## BT_3186 – Dihydrolipoyl dehydrogenase in Bacteroides thetaiotaomicron

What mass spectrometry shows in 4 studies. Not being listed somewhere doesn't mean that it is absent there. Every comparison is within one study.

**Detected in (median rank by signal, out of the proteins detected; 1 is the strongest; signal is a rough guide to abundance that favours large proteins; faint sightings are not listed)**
- cultured cells (Bacteroides thetaiotaomicron with Agathobacter rectalis)	#920 of 2000 (1 study)
- cultured cells	#1000 of 1900 (4 studies, 690 to 1300)

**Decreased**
- BT1221 (G6PDH) deletion vs wild type [whole cells of Bacteroides thetaiotaomicron VPI-5482]: 1.7× (n=6)